# Polar metabolites in cultured skin-derived cells from healthy human donors

Skin-derived cells from healthy donors were grown in DMEM with 10% fetal bovine serum and extracted with cold methanol, acetonitrile and water for HILIC LC-MS. They were the controls in a study of adenylosuccinate lyase (ADSL) deficiency, a recessive disorder of purine metabolism. ADSL catalyses two steps of purine synthesis: SAICAR to AICAR in the de novo pathway, and adenylosuccinate to AMP.

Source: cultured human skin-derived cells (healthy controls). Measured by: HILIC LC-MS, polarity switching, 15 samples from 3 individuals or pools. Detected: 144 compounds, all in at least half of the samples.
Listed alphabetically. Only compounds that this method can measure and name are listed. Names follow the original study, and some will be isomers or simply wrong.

  2-Aminoadipic acid
  2-Hydroxyglutaric acid
  2-Oxoglutaric acid
  2-Oxoisovaleric acid
  2-Phosphoglyceric acid or 3-Phosphoglyceric acid
  4-Guanidinobutyric acid
  Acetylcholine
  Adenosine
  ADP
  ADP-ribose
  Alanine
  AMP
  Arginine
  Argininosuccinic acid
  Asparagine
  Aspartic acid
  Aspartylglucosamine
  ATP
  beta-Alanine
  beta-Citrylglutamic acid
  Betaine
  cAMP
  CAR 2:0
  CAR 3:0
  CAR 4:0
  CAR 5:0
  Carnitinamide
  Carnitine
  Carnosine
  CDP
  CDP-choline
  Choline
  cis-Aconitic acid
  Citric acid
  Citrulline
  CMP-N-acetylneuraminic acid
  Creatine
  Creatinine
  Cyclic ADP-ribose
  Cystathionine
  Cysteinylglycine
  Cytidine
  Cytosine
  Dihydroorotic acid
  Dihydroxyacetone phosphate
  Dimethylarginine
  Dimethyllysine
  dTTP
  Fructose 6-phosphate
  Fumaric acid
  GABA
  GDP
  GDP-glucose
  Gluconic acid
  Glucose
  Glucose 6-phosphate
  Glucuronic acid
  Glutamic acid
  Glutamine
  Glutamylproline
  Glutathione
  Glutathione disulfide
  Glyceraldehyde 3-phosphate
  Glycerol 3-phosphate
  Glycerophosphocholine
  Glycerophosphoethanolamine
  Glycerophosphoinositol
  Glycine
  Glycylglycine
  GMP
  GTP
  Guanine
  Guanosine
  Histidine
  Homoarginine
  Homocitrulline
  Hydroxyphenyllactic acid
  Hydroxyproline
  Hydroxytrimethyllysine
  Hypotaurine
  Hypoxanthine
  IMP
  Inosine
  Isoleucine
  Ketoleucine or Ketoisoleucine
  Kynurenine
  Lactic acid
  Lanthionine
  Leucine
  Lysine
  Malic acid
  Methionine
  Methionine sulfoxide
  Methyllysine
  myo-Inositol
  N-Acetylarginine
  N-Acetylaspartic acid
  N-Acetylaspartylglutamic acid
  N-Acetylglutamic acid
  N-Acetylneuraminic acid
  N-Acetylornithine
  N-Acetylserine
  N-Carbamoylaspartic acid
  N-Carbamoylglutamic acid
  NAD+
  NADP+
  NADPH
  Nicotinamide riboside
  Ophthalmic acid
  Ornithine
  Orotic acid
  Orotidine
  Pantothenic acid
  Phenylalanine
  Phosphocholine
  Phosphocreatine
  Phosphoserine
  Proline
  Pyridoxine
  Pyroglutamic acid
  Pyruvic acid
  S-(2-Succinyl)cysteine
  S-(2-Succinyl)glutathione
  S-Adenosylhomocysteine
  S-Adenosylmethionine
  Sarcosine
  Sedoheptulose 7-phosphate
  Serine
  Succinic acid
  Succinyladenosine
  Taurine
  Thiamine
  Threonine
  Trimethyllysine
  Tryptophan
  Tyrosine
  UDP-glucose
  UDP-N-acetylglucosamine
  UMP
  Uric acid
  Uridine
  UTP
  Valine
  Xanthine

The panel covers glycolysis, the citric acid cycle, amino acids, redox cofactors, and purine and pyrimidine nucleotides and nucleosides. Succinyladenosine, the dephosphorylated form of adenylosuccinate that builds up in ADSL deficiency, is detected in these control cells. Vitamins such as pyridoxine, thiamine, pantothenic acid and choline are also DMEM components, so part of their signal may come from the medium. The 15 replicates are repeat cultures from only 3 donors, so they reflect fewer independent individuals than their number suggests.